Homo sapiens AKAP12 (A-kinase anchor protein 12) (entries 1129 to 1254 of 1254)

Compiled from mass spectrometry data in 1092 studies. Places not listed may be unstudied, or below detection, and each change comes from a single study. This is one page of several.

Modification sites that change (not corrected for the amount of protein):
- S514 phosphorylation (Q02952): LB-100 (4 µM, 12 h) vs untreated [human SW-480 colorectal adenocarcinoma cells]: 7× higher (n=4)
- S514 phosphorylation (Q02952): 10 µM ALGERNON (72 h) vs untreated [human U251 glioblastoma cells]: 2.2× higher (n=4)
- S544 phosphorylation (Q02952): monkeypox virus infection (24 h) vs mock [human foreskin fibroblast HFF-1 cells]: quantified only in mock 24 h (n=5)
- S544 phosphorylation (Q02952): vvDD-IL2 vaccinia virus infection vs mock [human PANC-1 pancreatic carcinoma cells]: 1.4× lower (n=4)
- S544 phosphorylation (Q02952): 4 days vs 0 min of differentiation [human pluripotent stem cells differentiating into cerebral organoids]: 1.7× higher (n=4)
- S554 phosphorylation (Q02952): SARS-CoV-2 infection (24 h) vs mock [human A549-ACE2 cells]: 2.2× higher (n=3)
- S554 phosphorylation (Q02952): Salmonella infection (2 h) vs uninfected [human HCT116 cells]: 2.1× higher (n=3)
- S554 phosphorylation (Q02952): monkeypox virus infection (24 h) vs mock [human foreskin fibroblast HFF-1 cells]: 1.9× higher (n=5)
- S554 phosphorylation (Q02952): vvDD-IL2 vaccinia virus infection vs mock [human PANC-1 pancreatic carcinoma cells]: 1.4× higher (n=4)
- S557 phosphorylation (Q02952): monkeypox virus infection (24 h) vs mock [human foreskin fibroblast HFF-1 cells]: 1.8× higher (n=5)
- S557 phosphorylation (Q02952): vvDD-IL2 vaccinia virus infection vs mock [human PANC-1 pancreatic carcinoma cells]: 2.9× higher (n=4)
- S568 phosphorylation (Q02952): 10 µM L41 (72 h) vs untreated [human U251 glioblastoma cells]: 1.6× lower (n=4)
- S569 phosphorylation (Q02952): Salmonella infection (30 min) vs uninfected [human HCT116 cells]: 4.3× higher (n=3)
- S569 phosphorylation (Q02952): Salmonella infection (2 h) vs uninfected [human HCT116 cells]: 3.5× higher (n=3)
- S569 phosphorylation (Q02952): vvDD-IL2 vaccinia virus infection vs mock [human PANC-1 pancreatic carcinoma cells]: 1.9× higher (n=4)
- S598 phosphorylation (Q02952): monkeypox virus infection (24 h) vs mock [human foreskin fibroblast HFF-1 cells]: 3.9× lower (n=5)
- S598 phosphorylation (Q02952): erdafitinib-resistant vs parental [human JMSU1 bladder cancer cells]: 10× higher (n=3)
- S598 phosphorylation (Q02952): cisplatin for 24 h vs untreated, V5 control cells [human OVCAR5 ovarian cancer cells]: 1.6× lower (n=4)
- S598 phosphorylation (Q02952): cisplatin for 24 h vs untreated, V5-CT45 cells [human OVCAR5 ovarian cancer cells]: 1.7× lower (n=4)
- S598 phosphorylation (Q02952): 2 µM rosiglitazone vs solvent control [differentiated human SGBS adipocytes at day 12]: 1.7× higher (n=4)
- S598 phosphorylation (Q02952): differentiated adipocytes (solvent) vs preadipocytes [differentiated human SGBS adipocytes at day 12 vs human SGBS preadipocytes]: 5.5× higher (n=4)
- S598 phosphorylation (Q02952): LB-100 (4 µM, 12 h) vs untreated [human SW-480 colorectal adenocarcinoma cells]: 2.6× higher (n=4)
- S612 phosphorylation (Q02952): RICTOR shRNA vs scrambled shRNA, both not irradiated [human ACHN kidney cancer cells with RICTOR shRNA vs human ACHN kidney cancer cells with scrambled shRNA]: 24× lower (n=4)
- S612 phosphorylation (Q02952): 10% serum (10 min) vs untreated [human DLD-1 cells]: 2.2× higher (n=4)
- S612 phosphorylation (Q02952): 10% serum (10 min) vs untreated [human MIA PaCa-2 cells]: 1.7× higher (n=4)
- S612 phosphorylation (Q02952): vvDD-IL2 vaccinia virus infection vs mock [human PANC-1 pancreatic carcinoma cells]: 1.5× higher (n=4)
- S612 phosphorylation (Q02952): DYRK1B-SFB overexpression (doxycycline, 36 h) vs DYRK1B control line [human RPE1 epithelial cells]: 1.4× higher (n=2)
- S612 phosphorylation (Q02952): differentiated adipocytes (solvent) vs preadipocytes [differentiated human SGBS adipocytes at day 12 vs human SGBS preadipocytes]: 3.1× higher (n=4)
- S612 phosphorylation (Q02952): SCF (8 min) vs untreated [human skin-derived mast cells cultured from skin]: 2.1× higher (n=3)
- S612 phosphorylation (Q02952): SCF (30 min) vs untreated [human skin-derived mast cells cultured from skin]: 2.3× higher (n=3)
- S612 phosphorylation (Q02952): SCF (8 min) vs untreated [human skin-derived mast cells cultured from foreskin tissue]: 2.1× higher (n=3)
- S612 phosphorylation (Q02952): SCF (30 min) vs untreated [human skin-derived mast cells cultured from foreskin tissue]: 2.3× higher (n=3)
- S612 phosphorylation (Q02952): 4 days vs 0 min of differentiation [human pluripotent stem cells differentiating into cerebral organoids]: 2.1× higher (n=4)
- S612 phosphorylation (Q02952): 8 days vs 0 min of differentiation [human pluripotent stem cells differentiating into cerebral organoids]: 2× higher (n=4)
- S612 phosphorylation (Q02952): LB-100 (4 µM, 12 h) vs untreated [human SW-480 colorectal adenocarcinoma cells]: 2.8× higher (n=4)
- S612 phosphorylation (Q02952): 10 µM ALGERNON (72 h) vs untreated [human U251 glioblastoma cells]: 2× lower (n=4)
- S627 phosphorylation (Q02952): MRTX1257 (24 h) vs DMSO [human NCI-H358 lung cancer cells]: 1.7× lower (n=4)
- S627 phosphorylation (Q02952): USP7 inhibitor (2 h) vs untreated [human retinal pigment epithelial cells]: 1.5× lower (n=3)
- S627 phosphorylation (Q02952): USP7 inhibitor (4 h) vs untreated [human retinal pigment epithelial cells]: 2.2× lower (n=2)
- S627 phosphorylation (Q02952): okadaic acid vs untreated [human retinal pigment epithelial cells]: 1.7× lower (n=3)
- S627 phosphorylation (Q02952): differentiated adipocytes (solvent) vs preadipocytes [differentiated human SGBS adipocytes at day 12 vs human SGBS preadipocytes]: 1.7× higher (n=4)
- S627 phosphorylation (Q02952): LB-100 (4 µM, 12 h) vs untreated [human SW-480 colorectal adenocarcinoma cells]: 2.4× higher (n=4)
- S629 phosphorylation (Q02952): calcium ionophore-derived EVs (30 min) vs PBS [human HMEC-1 microvascular endothelial cells]: 1.7× higher (n=3)
- S629 phosphorylation (Q02952): differentiated adipocytes (solvent) vs preadipocytes [differentiated human SGBS adipocytes at day 12 vs human SGBS preadipocytes]: 1.9× higher (n=4)
- S629 phosphorylation (Q02952): LB-100 (4 µM, 12 h) vs untreated [human SW-480 colorectal adenocarcinoma cells]: 2.6× higher (n=4)
- S644 phosphorylation (Q02952): USP7 inhibitor (4 h) vs untreated [human retinal pigment epithelial cells]: 1.7× lower (n=2)
- S644 phosphorylation (Q02952): okadaic acid vs untreated [human retinal pigment epithelial cells]: 2.6× lower (n=3)
- S645 phosphorylation (Q02952): USP7 inhibitor (2 h) vs untreated [human retinal pigment epithelial cells]: 1.9× lower (n=3)
- S645 phosphorylation (Q02952): USP7 inhibitor (4 h) vs untreated [human retinal pigment epithelial cells]: 2.4× lower (n=2)
- S645 phosphorylation (Q02952): okadaic acid vs untreated [human retinal pigment epithelial cells]: 2.4× lower (n=3)
- S645 and/or T646 phosphorylation (Q02952): 2 µM rosiglitazone vs solvent control [differentiated human SGBS adipocytes at day 12]: quantified only in solvent (n=4)
- S645 and/or T646 phosphorylation (Q02952): differentiated adipocytes (solvent) vs preadipocytes [differentiated human SGBS adipocytes at day 12 vs human SGBS preadipocytes]: quantified only in solvent (n=4)
- S648 phosphorylation (Q02952): vvDD-IL2 vaccinia virus infection vs mock [human PANC-1 pancreatic carcinoma cells]: 1.5× lower (n=4)
- S648 and/or S651 phosphorylation (Q02952): okadaic acid vs untreated [human retinal pigment epithelial cells]: 1.7× higher (n=3)
- S651 phosphorylation (Q02952): monkeypox virus infection (12 h) vs mock [human foreskin fibroblast HFF-1 cells]: 4.7× lower (n=5)
- S651 phosphorylation (Q02952): differentiated adipocytes (solvent) vs preadipocytes [differentiated human SGBS adipocytes at day 12 vs human SGBS preadipocytes]: 29× higher (n=4)
- S651 phosphorylation (Q02952): 8 days vs 0 min of differentiation [human pluripotent stem cells differentiating into cerebral organoids]: 1.3× higher (n=4)
- S696 phosphorylation (Q02952): kinase-dead DYRK1A(K188R)-SFB vs wild-type DYRK1A-SFB overexpression [human RPE-1 retinal pigment epithelial cells]: 1.7× lower (n=4)
- S698 phosphorylation (Q02952): carboplatin vs untreated, control siRNA [human 59M ovarian cancer cells]: 14× lower (n=4)
- S698 phosphorylation (Q02952): CT45 siRNA vs control siRNA, untreated [human 59M ovarian cancer cells]: 1.5× higher (n=4)
- S698 phosphorylation (Q02952): kinase-dead DYRK1A(K188R)-SFB vs wild-type DYRK1A-SFB overexpression [human RPE-1 retinal pigment epithelial cells]: 1.7× lower (n=4)
- S75 phosphorylation (Q02952): 10% serum (10 min) vs untreated [human cardiac myocytes (HCM) in culture]: 2.8× higher (n=4)
- S761 phosphorylation (Q02952): 2 µM rosiglitazone vs solvent control [differentiated human SGBS adipocytes at day 12]: quantified only in rosiglitazone (n=4)
- S780 phosphorylation (Q02952): Salmonella infection (30 min) vs uninfected [human HCT116 cells]: 1.8× lower (n=3)
- S780 phosphorylation (Q02952): Salmonella infection (2 h) vs uninfected [human HCT116 cells]: 1.5× higher (n=3)
- S780 phosphorylation (Q02952): Salmonella infection for 2 h vs 30 min [human HCT116 cells]: 3× higher (n=3)
- S780 phosphorylation (Q02952): monkeypox virus infection (24 h) vs mock [human foreskin fibroblast HFF-1 cells]: 1.8× lower (n=5)
- S780 phosphorylation (Q02952): 10 µM L41 (72 h) vs untreated [human U251 glioblastoma cells]: 2.3× lower (n=4)
- S780 phosphorylation (Q02952): DYRK1A knockdown (doxycycline 72 h) vs same cells without doxycycline [human U251 glioblastoma cells carrying doxycycline-inducible shRNA]: 2× lower (n=4)
- S783 phosphorylation (Q02952): Salmonella infection (30 min) vs uninfected [human HCT116 cells]: 1.5× lower (n=3)
- S783 phosphorylation (Q02952): 2 µM rosiglitazone vs solvent control [differentiated human SGBS adipocytes at day 12]: 3.6× lower (n=4)
- S783 phosphorylation (Q02952): 10 µM L41 (72 h) vs untreated [human U251 glioblastoma cells]: 1.6× lower (n=4)
- S783 phosphorylation (Q02952): DYRK1A knockdown (doxycycline 72 h) vs same cells without doxycycline [human U251 glioblastoma cells carrying doxycycline-inducible shRNA]: 1.8× lower (n=4)
- S787 phosphorylation (Q02952): CT45 siRNA vs control siRNA, untreated [human 59M ovarian cancer cells]: 1.8× higher (n=4)
- S787 phosphorylation (Q02952): CT45 siRNA vs control siRNA, carboplatin [human 59M ovarian cancer cells]: 1.8× higher (n=4)
- S806 phosphorylation (Q02952): differentiated adipocytes (solvent) vs preadipocytes [differentiated human SGBS adipocytes at day 12 vs human SGBS preadipocytes]: quantified only in solvent (n=4)
- S868 phosphorylation (Q02952): vvDD-IL2 vaccinia virus infection vs mock [human PANC-1 pancreatic carcinoma cells]: 1.6× higher (n=4)
- S96 phosphorylation (Q02952): DYRK1B-SFB overexpression (doxycycline, 36 h) vs DYRK1B control line [human RPE1 epithelial cells]: 1.9× lower (n=2)
- T1115 phosphorylation (Q02952): USP7 inhibitor (2 h) vs untreated [human retinal pigment epithelial cells]: 1.3× higher (n=3)
- T1115 phosphorylation (Q02952): USP7 inhibitor (4 h) vs untreated [human retinal pigment epithelial cells]: 1.7× higher (n=2)
- T1116 phosphorylation (Q02952): Salmonella infection (2 h) vs uninfected [human HCT116 cells]: 2× higher (n=3)
- T1116 phosphorylation (Q02952): Salmonella infection for 2 h vs 30 min [human HCT116 cells]: 1.7× higher (n=3)
- T1116 phosphorylation (Q02952): USP7 inhibitor (2 h) vs untreated [human retinal pigment epithelial cells]: 1.8× higher (n=3)
- T1116 phosphorylation (Q02952): USP7 inhibitor (4 h) vs untreated [human retinal pigment epithelial cells]: 2.4× higher (n=2)
- T1116 phosphorylation (Q02952): kinase-dead DYRK1A(K188R)-SFB vs wild-type DYRK1A-SFB overexpression [human RPE-1 retinal pigment epithelial cells]: 1.4× lower (n=4)
- T1116 phosphorylation (Q02952): 2 µM rosiglitazone vs solvent control [differentiated human SGBS adipocytes at day 12]: 1.8× higher (n=4)
- T1116 phosphorylation (Q02952): 4 days vs 0 min of differentiation [human pluripotent stem cells differentiating into cerebral organoids]: 1.3× higher (n=4)
- T1116 phosphorylation (Q02952): 8 days vs 0 min of differentiation [human pluripotent stem cells differentiating into cerebral organoids]: 1.4× higher (n=4)
- T1264 phosphorylation (Q02952): vvDD-IL2 vaccinia virus infection vs mock [human PANC-1 pancreatic carcinoma cells]: 1.8× higher (n=4)
- T1264 phosphorylation (Q02952): USP7 inhibitor (2 h) vs untreated [human retinal pigment epithelial cells]: 1.7× higher (n=3)
- T1264 phosphorylation (Q02952): USP7 inhibitor (4 h) vs untreated [human retinal pigment epithelial cells]: 1.6× higher (n=2)
- T1484 phosphorylation (Q02952): Salmonella infection (30 min) vs uninfected [human HCT116 cells]: 1.7× lower (n=3)
- T1484 phosphorylation (Q02952): Salmonella infection (2 h) vs uninfected [human HCT116 cells]: 3.1× lower (n=3)
- T1484 phosphorylation (Q02952): vvDD-IL2 vaccinia virus infection vs mock [human PANC-1 pancreatic carcinoma cells]: 1.6× lower (n=4)
- T1484 phosphorylation (Q02952): LB-100 (4 µM, 12 h) vs untreated [human SW-480 colorectal adenocarcinoma cells]: quantified only in LB-100 (n=4)
- T1760 phosphorylation (Q02952): Salmonella infection (30 min) vs uninfected [human HCT116 cells]: 1.7× higher (n=3)
- T1760 phosphorylation (Q02952): Salmonella infection (2 h) vs uninfected [human HCT116 cells]: 2.9× higher (n=3)
- T1760 phosphorylation (Q02952): USP7 inhibitor (2 h) vs untreated [human retinal pigment epithelial cells]: 1.6× higher (n=3)
- T1760 phosphorylation (Q02952): USP7 inhibitor (4 h) vs untreated [human retinal pigment epithelial cells]: 1.9× higher (n=2)
- T1760 phosphorylation (Q02952): okadaic acid vs untreated [human retinal pigment epithelial cells]: 1.3× higher (n=3)
- T1760 phosphorylation (Q02952): 8 days vs 0 min of differentiation [human pluripotent stem cells differentiating into cerebral organoids]: 2.2× higher (n=4)
- T285 phosphorylation (Q02952): Salmonella infection (30 min) vs uninfected [human HCT116 cells]: 1.6× higher (n=3)
- T285 phosphorylation (Q02952): USP7 inhibitor (2 h) vs untreated [human retinal pigment epithelial cells]: 2× higher (n=3)
- T285 phosphorylation (Q02952): USP7 inhibitor (4 h) vs untreated [human retinal pigment epithelial cells]: 2.2× higher (n=2)
- T285 phosphorylation (Q02952): okadaic acid vs untreated [human retinal pigment epithelial cells]: 1.7× higher (n=3)
- T285 phosphorylation (Q02952): DYRK1B-SFB overexpression (doxycycline, 36 h) vs DYRK1B control line [human RPE1 epithelial cells]: 2.4× higher (n=2)
- T289 phosphorylation (Q02952): Salmonella infection (30 min) vs uninfected [human HCT116 cells]: 1.7× higher (n=3)
- T289 phosphorylation (Q02952): Salmonella infection for 2 h vs 30 min [human HCT116 cells]: 1.8× lower (n=3)
- T289 phosphorylation (Q02952): 2 µM rosiglitazone vs solvent control [differentiated human SGBS adipocytes at day 12]: 2.1× higher (n=4)
- T289 phosphorylation (Q02952): differentiated adipocytes (solvent) vs preadipocytes [differentiated human SGBS adipocytes at day 12 vs human SGBS preadipocytes]: 1.8× higher (n=4)
- T292 phosphorylation (Q02952): 2 µM rosiglitazone vs solvent control [differentiated human SGBS adipocytes at day 12]: 1.7× higher (n=4)
- T295 phosphorylation (Q02952): DYRK1B-SFB overexpression (doxycycline, 36 h) vs DYRK1B control line [human RPE1 epithelial cells]: 2× lower (n=2)
- T548 phosphorylation (Q02952): 2 µM rosiglitazone vs solvent control [differentiated human SGBS adipocytes at day 12]: quantified only in solvent (n=4)
- T548 phosphorylation (Q02952): differentiated adipocytes (solvent) vs preadipocytes [differentiated human SGBS adipocytes at day 12 vs human SGBS preadipocytes]: quantified only in solvent (n=4)
- T548 phosphorylation (Q02952): 4 days vs 0 min of differentiation [human pluripotent stem cells differentiating into cerebral organoids]: 1.7× higher (n=4)
- T548 phosphorylation (Q02952): 8 days vs 0 min of differentiation [human pluripotent stem cells differentiating into cerebral organoids]: 1.4× higher (n=4)
- T597 phosphorylation (Q02952): DYRK1B-SFB overexpression (doxycycline, 36 h) vs DYRK1B control line [human RPE1 epithelial cells]: 1.5× higher (n=2)
- T597 phosphorylation (Q02952): differentiated adipocytes (solvent) vs preadipocytes [differentiated human SGBS adipocytes at day 12 vs human SGBS preadipocytes]: 7.4× higher (n=4)
- T597 phosphorylation (Q02952): 4 days vs 0 min of differentiation [human pluripotent stem cells differentiating into cerebral organoids]: 1.3× lower (n=4)
- T597 phosphorylation (Q02952): 8 days vs 0 min of differentiation [human pluripotent stem cells differentiating into cerebral organoids]: 1.4× lower (n=4)
- T608 phosphorylation (Q02952): 10% serum (10 min) vs untreated [human ML-1 cells]: 1.9× lower (n=4)
- T608 phosphorylation (Q02952): DYRK1B-SFB overexpression (doxycycline, 36 h) vs DYRK1B control line [human RPE1 epithelial cells]: 1.6× higher (n=2)
- T608 phosphorylation (Q02952): 2 µM rosiglitazone vs solvent control [differentiated human SGBS adipocytes at day 12]: 2.8× higher (n=4)
- T642 phosphorylation (Q02952): 10% serum (10 min) vs untreated [human cardiac myocytes (HCM) in culture]: 1.7× lower (n=4)
- T793 phosphorylation (Q02952): 10 µM ALGERNON (72 h) vs untreated [human U251 glioblastoma cells]: 1.9× higher (n=4)
- T834 phosphorylation (Q02952): differentiated adipocytes (solvent) vs preadipocytes [differentiated human SGBS adipocytes at day 12 vs human SGBS preadipocytes]: 3.3× higher (n=4)